**TOM20-3 (Mitochondrial import receptor subunit TOM20-3), Arabidopsis thaliana**

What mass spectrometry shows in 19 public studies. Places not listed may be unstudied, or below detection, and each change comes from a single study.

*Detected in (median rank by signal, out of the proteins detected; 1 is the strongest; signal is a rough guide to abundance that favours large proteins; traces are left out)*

- root: no. 1600 of 7600 (3 studies, 1300 to 3100)
- seedling: no. 1800 of 4900 (7 studies, 930 to 4200)
- whole plant: no. 2000 of 4900 (3 studies, 1500 to 3000)
- cell suspension culture: no. 2400 of 4800 (1 study)
- leaf: no. 2300 of 4300 (1 study)
- leaf epidermis (Arabidopsis thaliana with Fusarium graminearum): no. 2300 of 3600 (1 study)
- leaf epidermis: no. 2500 of 3700 (1 study)
- shoot: no. 3500 of 5200 (2 studies, 3000 to 4100)
- seed: no. 5000 of 7800 (1 study)

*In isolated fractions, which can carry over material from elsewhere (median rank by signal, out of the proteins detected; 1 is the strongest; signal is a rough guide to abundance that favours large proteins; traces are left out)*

- root, plasma membrane: no. 880 of 4800 (1 study)

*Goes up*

- seeds of Arabidopsis thaliana accession Col-0; imbibed (48 h) vs after-ripened seeds, monosomal fraction: 6.5x (n=3)
- seeds of Arabidopsis thaliana accession Col-0; imbibed (48 h) vs freshly harvested seeds, polysomal fraction: 27x (n=3)

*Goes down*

- seeds of Arabidopsis thaliana accession Cvi-0 vs seeds of Arabidopsis thaliana accession Col-0; Cvi-0 vs Col-0, imbibed seeds, monosomal fraction: 3.3x (n=3)
- seeds of Arabidopsis thaliana accession Cvi-0 vs seeds of Arabidopsis thaliana accession Col-0; Cvi-0 vs Col-0, imbibed seeds, polysomal fraction: 2.4x (n=3)
- whole seedlings of Arabidopsis thaliana Col-0 grown 3 days in the dark; 72 h white light vs 0 h (etiolated): 1.8x (n=3)
- whole seedlings of Arabidopsis thaliana Col-0 grown 3 days in the dark; 96 h white light vs 0 h (etiolated): 2.2x (n=3)

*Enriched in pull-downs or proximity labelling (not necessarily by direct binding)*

- mRACE affinity purifications from Arabidopsis thaliana root cultures; mRACE pull-down of MTF-labelled mitochondria vs wild-type negative control, root cultures: 2.1x (n=3)